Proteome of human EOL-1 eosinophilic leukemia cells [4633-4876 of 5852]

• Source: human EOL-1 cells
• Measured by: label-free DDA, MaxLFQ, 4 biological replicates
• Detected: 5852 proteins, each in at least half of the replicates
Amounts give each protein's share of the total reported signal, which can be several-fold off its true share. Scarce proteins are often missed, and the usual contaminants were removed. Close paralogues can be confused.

| Symbol | Protein name | Share (ppm) | Found in |
| --- | --- | --- | --- |
| MYL6B | Myosin light chain 6B | 9.4 | 4/4 |
| SLC43A3 | Equilibrative nucleobase transporter 1 | 9.4 | 4/4 |
| KMT2B | Histone-lysine N-methyltransferase 2B | 9.4 | 4/4 |
| RBCK1 | RanBP-type and C3HC4-type zinc finger-containing protein 1 | 9.4 | 4/4 |
| NFATC2IP | NFATC2-interacting protein | 9.4 | 4/4 |
| ARL2 | ADP-ribosylation factor-like protein 2 | 9.4 | 4/4 |
| UBP1 | Upstream-binding protein 1 | 9.3 | 4/4 |
| GNB1L | Guanine nucleotide-binding protein subunit beta-like protein 1 | 9.3 | 4/4 |
| RNF31 | E3 ubiquitin-protein ligase RNF31 | 9.3 | 4/4 |
| ZNFX1 | NFX1-type zinc finger-containing protein 1 | 9.3 | 4/4 |
| ACBD5 | Acyl-CoA-binding domain-containing protein 5 | 9.3 | 4/4 |
| ACTR5 | Actin-related protein 5 | 9.3 | 4/4 |
| NFATC1 | Nuclear factor of activated T-cells, cytoplasmic 1 | 9.3 | 4/4 |
| PIP4K2B | Phosphatidylinositol 5-phosphate 4-kinase type-2 beta | 9.3 | 4/4 |
| ASDURF | ASNSD1 upstream open reading frame protein | 9.3 | 4/4 |
| DNAAF10 | Dynein axonemal assembly factor 10 | 9.3 | 4/4 |
| SETMAR | Histone-lysine N-methyltransferase SETMAR | 9.3 | 3/4 |
| CANT1 | Soluble calcium-activated nucleotidase 1 | 9.3 | 4/4 |
| SLC35F6 | Solute carrier family 35 member F6 | 9.3 | 4/4 |
| TRIM27 | Zinc finger protein RFP | 9.2 | 4/4 |
| TTC17 | Tetratricopeptide repeat protein 17 | 9.2 | 4/4 |
| ATF6B | Cyclic AMP-dependent transcription factor ATF-6 beta | 9.2 | 4/4 |
| BRMS1 | Breast cancer metastasis-suppressor 1 | 9.2 | 4/4 |
| IMPACT | Protein IMPACT | 9.2 | 4/4 |
| ECSIT | Evolutionarily conserved signaling intermediate in Toll pathway, mitochondrial | 9.2 | 4/4 |
| MAP3K4 | Mitogen-activated protein kinase kinase kinase 4 | 9.2 | 4/4 |
| KRTCAP2 | Dolichyl-diphosphooligosaccharide--protein glycosyltransferase subunit KCP2 | 9.2 | 4/4 |
| PHACTR4 | Phosphatase and actin regulator 4 | 9.2 | 4/4 |
| CMC1 | COX assembly mitochondrial protein homolog | 9.2 | 4/4 |
| SRC | Proto-oncogene tyrosine-protein kinase Src | 9.2 | 3/4 |
| ING5 | Inhibitor of growth protein 5 | 9.2 | 4/4 |
| HIP1 | Huntingtin-interacting protein 1 | 9.2 | 4/4 |
| C2orf49 | Ashwin | 9.2 | 4/4 |
| HUS1 | Checkpoint protein HUS1 | 9.2 | 4/4 |
| FDX1 | Adrenodoxin, mitochondrial | 9.2 | 4/4 |
| ITPK1 | Inositol-tetrakisphosphate 1-kinase | 9.2 | 4/4 |
| HDAC7 | Histone deacetylase 7 | 9.2 | 4/4 |
| TBC1D1 | TBC1 domain family member 1 | 9.2 | 4/4 |
| AGAP2 | Arf-GAP with GTPase, ANK repeat and PH domain-containing protein 2 | 9.2 | 4/4 |
| CBR4 | 3-oxoacyl-[acyl-carrier-protein] reductase | 9.2 | 3/4 |
| MED28 | Mediator of RNA polymerase II transcription subunit 28 | 9.1 | 4/4 |
| TYW1/TYW1B | S-adenosyl-L-methionine-dependent tRNA 4-demethylwyosine synthase TYW1 | 9.1 | 4/4 |
| FAAP100 | Fanconi anemia core complex-associated protein 100 | 9.1 | 4/4 |
| SSNA1 | Microtubule nucleation factor SSNA1 | 9.1 | 4/4 |
| E2F4 | Transcription factor E2F4 | 9.1 | 4/4 |
| SGPL1 | Sphingosine-1-phosphate lyase 1 | 9.1 | 4/4 |
| KDM4A | Lysine-specific demethylase 4A | 9.1 | 4/4 |
| ITPR2 | Inositol 1,4,5-trisphosphate-gated calcium channel ITPR2 | 9.1 | 4/4 |
| PLD1 | Phospholipase D1 | 9.1 | 3/4 |
| NISCH | Nischarin | 9.1 | 4/4 |
| SFXN2 | Sideroflexin-2 | 9.1 | 4/4 |
| RPAP2 | Putative RNA polymerase II subunit B1 CTD phosphatase RPAP2 | 9.1 | 4/4 |
| SETD7 | Histone-lysine N-methyltransferase SETD7 | 9.1 | 4/4 |
| CEP97 | Centrosomal protein of 97 kDa | 9.1 | 4/4 |
| DSCC1 | Sister chromatid cohesion protein DCC1 | 9.1 | 4/4 |
| QSOX2 | Sulfhydryl oxidase 2 | 9.1 | 4/4 |
| NRF1 | Nuclear respiratory factor 1 | 9.1 | 4/4 |
| TSR2 | Pre-rRNA-processing protein TSR2 homolog | 9.1 | 4/4 |
| ALG13 | UDP-N-acetylglucosamine transferase subunit ALG13 | 9 | 4/4 |
| TRAPPC1 | Trafficking protein particle complex subunit 1 | 9 | 4/4 |
| PALM | Paralemmin-1 | 9 | 4/4 |
| PURB | Transcriptional regulator protein Pur-beta | 9 | 4/4 |
| NSMCE1 | Non-structural maintenance of chromosomes element 1 homolog | 9 | 4/4 |
| NFU1 | NFU1 iron-sulfur cluster scaffold homolog, mitochondrial | 9 | 4/4 |
| MRTFA | Myocardin-related transcription factor A | 9 | 4/4 |
| ARHGAP5 | Rho GTPase-activating protein 5 | 9 | 3/4 |
| SMIM20 | Small integral membrane protein 20 | 9 | 4/4 |
| CAAP1 | Caspase activity and apoptosis inhibitor 1 | 9 | 4/4 |
| NKTR | NK-tumor recognition protein | 9 | 4/4 |
| PNKD | Probable thioesterase PNKD | 9 | 4/4 |
| PARG | Poly(ADP-ribose) glycohydrolase | 9 | 4/4 |
| PLSCR1 | Phospholipid scramblase 1 | 9 | 4/4 |
| POM121C | Nuclear envelope pore membrane protein POM 121C | 8.9 | 4/4 |
| ABCC4 | ATP-binding cassette sub-family C member 4 | 8.9 | 4/4 |
| SPRYD4 | SPRY domain-containing protein 4 | 8.9 | 4/4 |
| NT5C3A | Cytosolic 5'-nucleotidase 3A | 8.9 | 4/4 |
| DHX35 | Probable ATP-dependent RNA helicase DHX35 | 8.9 | 4/4 |
| CEP41 | Centrosomal protein of 41 kDa | 8.9 | 4/4 |
| TAF7 | Transcription initiation factor TFIID subunit 7 | 8.9 | 4/4 |
| MIS18A | Protein Mis18-alpha | 8.9 | 4/4 |
| RCOR3 | REST corepressor 3 | 8.9 | 4/4 |
| IFNGR1 | Interferon gamma receptor 1 | 8.9 | 4/4 |
| MARK3 | MAP/microtubule affinity-regulating kinase 3 | 8.9 | 3/4 |
| KIF13B | Kinesin-like protein KIF13B | 8.9 | 2/4 |
| YJU2 | Splicing factor YJU2 | 8.9 | 4/4 |
| THADA | tRNA (32-2'-O)-methyltransferase regulator THADA | 8.9 | 4/4 |
| PUS7L | Pseudouridylate synthase PUS7L | 8.9 | 4/4 |
| AFF1 | AF4/FMR2 family member 1 | 8.9 | 4/4 |
| SIRT1 | NAD-dependent protein deacetylase sirtuin-1 | 8.8 | 4/4 |
| MMAA | Methylmalonic aciduria type A protein, mitochondrial | 8.8 | 4/4 |
| ZWINT | Outer kinetochore KNL1 complex subunit ZWINT | 8.8 | 4/4 |
| SEMA4D | Semaphorin-4D | 8.8 | 4/4 |
| NCOA2 | Nuclear receptor coactivator 2 | 8.8 | 4/4 |
| C1orf174 | UPF0688 protein C1orf174 | 8.8 | 4/4 |
| TNRC6B | Trinucleotide repeat-containing gene 6B protein | 8.8 | 4/4 |
| ARSA | Arylsulfatase A | 8.8 | 4/4 |
| SEMA4A | Semaphorin-4A | 8.8 | 4/4 |
| ATF7IP | Activating transcription factor 7-interacting protein 1 | 8.8 | 4/4 |
| MPV17 | Mitochondrial inner membrane protein Mpv17 | 8.8 | 4/4 |
| F11R | Junctional adhesion molecule A | 8.8 | 4/4 |
| SGF29 | SAGA-associated factor 29 | 8.8 | 4/4 |
| STK3 | Serine/threonine-protein kinase 3 | 8.7 | 4/4 |
| WDCP | WD repeat and coiled-coil-containing protein | 8.7 | 4/4 |
| ICAM1 | Intercellular adhesion molecule 1 | 8.7 | 4/4 |
| LYRM4 | LYR motif-containing protein 4 | 8.7 | 4/4 |
| MGST2 | Microsomal glutathione S-transferase 2 | 8.7 | 2/4 |
| FYCO1 | FYVE and coiled-coil domain-containing protein 1 | 8.7 | 4/4 |
| CASC3 | Protein CASC3 | 8.7 | 4/4 |
| SBF1 | Myotubularin-related protein 5 | 8.7 | 4/4 |
| RAB4B | Ras-related protein Rab-4B | 8.7 | 4/4 |
| MAN2B2 | Epididymis-specific alpha-mannosidase | 8.7 | 4/4 |
| GTF2A2 | Transcription initiation factor IIA subunit 2 | 8.7 | 4/4 |
| ZCCHC9 | Zinc finger CCHC domain-containing protein 9 | 8.7 | 4/4 |
| BCL10 | B-cell lymphoma/leukemia 10 | 8.7 | 4/4 |
| ABCD1 | ATP-binding cassette sub-family D member 1 | 8.7 | 4/4 |
| NFKBIE | NF-kappa-B inhibitor epsilon | 8.7 | 4/4 |
| CENPB | Major centromere autoantigen B | 8.6 | 4/4 |
| MRPS12 | Small ribosomal subunit protein uS12m | 8.6 | 2/4 |
| S1PR4 | Sphingosine 1-phosphate receptor 4 | 8.6 | 3/4 |
| ZFAND6 | AN1-type zinc finger protein 6 | 8.6 | 4/4 |
| SMYD3 | Histone-lysine N-methyltransferase SMYD3 | 8.6 | 4/4 |
| LRSAM1 | E3 ubiquitin-protein ligase LRSAM1 | 8.6 | 4/4 |
| SS18 | Protein SSXT | 8.6 | 4/4 |
| SHCBP1 | SHC SH2 domain-binding protein 1 | 8.6 | 4/4 |
| STOM | Stomatin | 8.6 | 4/4 |
| POLR3D | DNA-directed RNA polymerase III subunit RPC4 | 8.6 | 4/4 |
| THAP12 | 52 kDa repressor of the inhibitor of the protein kinase | 8.6 | 4/4 |
| KBTBD8 | Kelch repeat and BTB domain-containing protein 8 | 8.6 | 4/4 |
| ZCCHC17 | Zinc finger CCHC domain-containing protein 17 | 8.6 | 4/4 |
| BAIAP2 | BAR/IMD domain-containing adapter protein 2 | 8.6 | 4/4 |
| AGTRAP | Type-1 angiotensin II receptor-associated protein | 8.6 | 4/4 |
| AK1 | Adenylate kinase isoenzyme 1 | 8.6 | 4/4 |
| MAP1A | Microtubule-associated protein 1A | 8.6 | 4/4 |
| CLCC1 | Chloride channel CLIC-like protein 1 | 8.5 | 4/4 |
| TWNK | Twinkle mtDNA helicase | 8.5 | 4/4 |
| SKP2 | S-phase kinase-associated protein 2 | 8.5 | 4/4 |
| EPSTI1 | Epithelial-stromal interaction protein 1 | 8.5 | 2/4 |
| SMG8 | Nonsense-mediated mRNA decay factor SMG8 | 8.5 | 4/4 |
| C17orf75 | Protein Njmu-R1 | 8.5 | 4/4 |
| EPC1 | Enhancer of polycomb homolog 1 | 8.5 | 3/4 |
| MTFR1L | Mitochondrial fission regulator 1-like | 8.5 | 4/4 |
| CCDC59 | Thyroid transcription factor 1-associated protein 26 | 8.5 | 4/4 |
| HAUS5 | HAUS augmin-like complex subunit 5 | 8.5 | 4/4 |
| KLF13 | Krueppel-like factor 13 | 8.5 | 4/4 |
| SNX20 | Sorting nexin-20 | 8.5 | 4/4 |
| PIAS4 | E3 SUMO-protein ligase PIAS4 | 8.5 | 4/4 |
| PLEKHF2 | Pleckstrin homology domain-containing family F member 2 | 8.4 | 4/4 |
| MTRES1 | Mitochondrial transcription rescue factor 1 | 8.4 | 4/4 |
| CCNL2 | Cyclin-L2 | 8.4 | 4/4 |
| MIEN1 | Migration and invasion enhancer 1 | 8.4 | 4/4 |
| TBP/TBPL2 | TATA-box-binding protein | 8.4 | 4/4 |
| NUP42 | Nucleoporin NUP42 | 8.4 | 4/4 |
| CCDC61 | Centrosomal protein CCDC61 | 8.4 | 4/4 |
| TPRG1L | Tumor protein p63-regulated gene 1-like protein | 8.4 | 4/4 |
| BCL2 | Apoptosis regulator Bcl-2 | 8.4 | 4/4 |
| QNG1 | Queuosine 5'-phosphate N-glycosylase/hydrolase | 8.4 | 4/4 |
| DHX34 | Probable ATP-dependent RNA helicase DHX34 | 8.3 | 4/4 |
| KCTD15 | BTB/POZ domain-containing protein KCTD15 | 8.3 | 4/4 |
| SLC39A10 | Zinc transporter ZIP10 | 8.3 | 4/4 |
| POLR2M | DNA-directed RNA polymerase II subunit GRINL1A, isoforms 4/5 | 8.3 | 4/4 |
| MID1IP1 | Mid1-interacting protein 1 | 8.3 | 3/4 |
| PPP2CB | Serine/threonine-protein phosphatase 2A catalytic subunit beta isoform | 8.3 | 4/4 |
| RGS14 | Regulator of G-protein signaling 14 | 8.3 | 4/4 |
| MOSPD2 | Motile sperm domain-containing protein 2 | 8.3 | 4/4 |
| KANSL3 | KAT8 regulatory NSL complex subunit 3 | 8.3 | 4/4 |
| NKAP | NF-kappa-B-activating protein | 8.3 | 4/4 |
| SNX8 | Sorting nexin-8 | 8.3 | 4/4 |
| MRFAP1 | MORF4 family-associated protein 1 | 8.3 | 4/4 |
| MLST8 | Target of rapamycin complex subunit LST8 | 8.3 | 4/4 |
| SASS6 | Spindle assembly abnormal protein 6 homolog | 8.3 | 4/4 |
| ELOVL5 | Very long chain fatty acid elongase 5 | 8.3 | 4/4 |
| CTU1 | Cytoplasmic tRNA 2-thiolation protein 1 | 8.2 | 4/4 |
| NOCT | Nocturnin | 8.2 | 4/4 |
| OPTN | Optineurin | 8.2 | 4/4 |
| AURKA | Aurora kinase A | 8.2 | 4/4 |
| TMPPE | Transmembrane protein with metallophosphoesterase domain | 8.2 | 3/4 |
| CYRIA | CYFIP-related Rac1 interactor A | 8.2 | 4/4 |
| BET1 | BET1 homolog | 8.1 | 4/4 |
| DENND4B | DENN domain-containing protein 4B | 8.1 | 4/4 |
| CNNM3 | Metal transporter CNNM3 | 8.1 | 4/4 |
| RPP21 | Ribonuclease P protein subunit p21 | 8.1 | 4/4 |
| CCDC90B | Coiled-coil domain-containing protein 90B, mitochondrial | 8.1 | 4/4 |
| ZFYVE19 | Abscission/NoCut checkpoint regulator | 8.1 | 4/4 |
| S100P | Protein S100-P | 8.1 | 4/4 |
| NAT1 | Arylamine N-acetyltransferase 1 | 8.1 | 4/4 |
| ARMH3 | Armadillo-like helical domain-containing protein 3 | 8.1 | 4/4 |
| TRIP10 | Cdc42-interacting protein 4 | 8.1 | 4/4 |
| NUBPL | Iron-sulfur cluster transfer protein NUBPL | 8.1 | 4/4 |
| CAPN12 | Calpain-12 | 8.1 | 4/4 |
| MYH7B | Myosin-7B | 8.1 | 4/4 |
| SLC5A6 | Sodium-dependent multivitamin transporter | 8.1 | 4/4 |
| ZNF593 | Zinc finger protein 593 | 8 | 3/4 |
| SPNS1 | Protein spinster homolog 1 | 8 | 4/4 |
| AGAP7P/AGAP6/AGAP4/… | Putative Arf-GAP with GTPase, ANK repeat and PH domain-containing protein 7 | 8 | 3/4 |
| VMP1 | Vacuole membrane protein 1 | 8 | 4/4 |
| ALG9 | Alpha-1,2-mannosyltransferase ALG9 | 8 | 4/4 |
| NFATC3 | Nuclear factor of activated T-cells, cytoplasmic 3 | 8 | 4/4 |
| ADGRL3 | Adhesion G protein-coupled receptor L3 | 8 | 4/4 |
| ZBTB33 | Transcriptional regulator Kaiso | 8 | 4/4 |
| GOLM2 | Protein GOLM2 | 8 | 3/4 |
| TRIT1 | tRNA dimethylallyltransferase | 8 | 4/4 |
| ANKZF1 | tRNA endonuclease ANKZF1 | 7.9 | 4/4 |
| SKA3 | Spindle and kinetochore-associated protein 3 | 7.9 | 4/4 |
| GCOM1 | DNA-directed RNA polymerase II subunit GRINL1A | 7.9 | 3/4 |
| DAG1 | Dystroglycan 1 | 7.9 | 4/4 |
| NOTCH1 | Neurogenic locus notch homolog protein 1 | 7.9 | 4/4 |
| SERINC1 | Serine incorporator 1 | 7.9 | 4/4 |
| TRAPPC6B | Trafficking protein particle complex subunit 6B | 7.9 | 4/4 |
| WBP4 | WW domain-binding protein 4 | 7.9 | 4/4 |
| YES1 | Tyrosine-protein kinase Yes | 7.9 | 4/4 |
| IVNS1ABP | Influenza virus NS1A-binding protein | 7.9 | 3/4 |
| CCDC32 | Coiled-coil domain-containing protein 32 | 7.9 | 3/4 |
| ARHGAP27 | Rho GTPase-activating protein 27 | 7.9 | 4/4 |
| HSD11B1 | 11-beta-hydroxysteroid dehydrogenase 1 | 7.9 | 4/4 |
| PRL | Prolactin | 7.9 | 4/4 |
| PAPOLG | Poly(A) polymerase gamma | 7.9 | 3/4 |
| TANGO6 | Transport and Golgi organization protein 6 homolog | 7.9 | 4/4 |
| FCGRT | IgG receptor FcRn large subunit p51 | 7.9 | 4/4 |
| GMEB1 | Glucocorticoid modulatory element-binding protein 1 | 7.9 | 3/4 |
| COMMD6 | COMM domain-containing protein 6 | 7.9 | 4/4 |
| FAM111A | Serine protease FAM111A | 7.8 | 4/4 |
| MPRIP | Myosin phosphatase Rho-interacting protein | 7.8 | 4/4 |
| TUBGCP6 | Gamma-tubulin complex component 6 | 7.8 | 4/4 |
| GINS1 | DNA replication complex GINS protein PSF1 | 7.8 | 4/4 |
| B3GALT6 | Beta-1,3-galactosyltransferase 6 | 7.8 | 4/4 |
| MTAP | S-methyl-5'-thioadenosine phosphorylase | 7.8 | 2/4 |
| LENG8 | Leukocyte receptor cluster member 8 | 7.8 | 4/4 |
| NHEJ1 | Non-homologous end-joining factor 1 | 7.8 | 4/4 |
| NEPRO | Nucleolus and neural progenitor protein | 7.8 | 4/4 |
| MAPK8/MAPK10 | Mitogen-activated protein kinase 8 | 7.8 | 4/4 |
| L3MBTL3 | Lethal(3)malignant brain tumor-like protein 3 | 7.8 | 4/4 |
| TAOK1 | Serine/threonine-protein kinase TAO1 | 7.7 | 4/4 |
| MAP7 | Ensconsin | 7.7 | 3/4 |
| PASK | PAS domain-containing serine/threonine-protein kinase | 7.7 | 4/4 |
| GAPT | Protein GAPT | 7.7 | 3/4 |
| PRMT7 | Protein arginine N-methyltransferase 7 | 7.7 | 4/4 |
| RABIF | Guanine nucleotide exchange factor MSS4 | 7.7 | 3/4 |
| ZNF609 | Zinc finger protein 609 | 7.7 | 4/4 |
| SUPT4H1 | Transcription elongation factor SPT4 | 7.7 | 3/4 |
| TMEM201 | Transmembrane protein 201 | 7.7 | 4/4 |
| CWF19L2 | CWF19-like protein 2 | 7.7 | 4/4 |
| DENND4C | DENN domain-containing protein 4C | 7.7 | 4/4 |
| GORAB | RAB6-interacting golgin | 7.7 | 3/4 |
| AMFR | E3 ubiquitin-protein ligase AMFR | 7.7 | 4/4 |